# Felis catus APOC3 (Apolipoprotein C-III)

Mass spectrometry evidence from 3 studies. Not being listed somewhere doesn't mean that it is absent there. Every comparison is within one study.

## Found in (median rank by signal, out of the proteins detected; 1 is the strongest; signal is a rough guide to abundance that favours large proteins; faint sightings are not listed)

blood serum — no. 6 of 1600 (1 study)
connective tissue — no. 94 of 1800 (1 study)
skeletal muscle — no. 560 of 2100 (1 study)
renal medulla — no. 1200 of 2400 (1 study)
renal cortex — no. 1500 of 2600 (1 study)